**Aedes aegypti Obg-like ATPase 1 (5580070) [Q17J37]**

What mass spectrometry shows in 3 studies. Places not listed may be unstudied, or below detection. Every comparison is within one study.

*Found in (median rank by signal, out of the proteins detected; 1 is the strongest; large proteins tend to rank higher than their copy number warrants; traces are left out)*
embryo (Aedes aegypti with Wolbachia pipientis) — #230 of 1000 (1 study)
larva — #310 of 860 (1 study)
adult female — #230 of 450 (1 study)
Aag-2 cells — #490 of 1400 (1 study)
testis (Aedes aegypti with Wolbachia pipientis) — #690 of 2400 (1 study)
Aag-2 cells (Aedes aegypti with Chikungunya virus) — #620 of 1300 (1 study)

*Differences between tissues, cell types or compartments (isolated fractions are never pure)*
early embryo vs testis, in Aedes aegypti: 2.1x higher (n=3)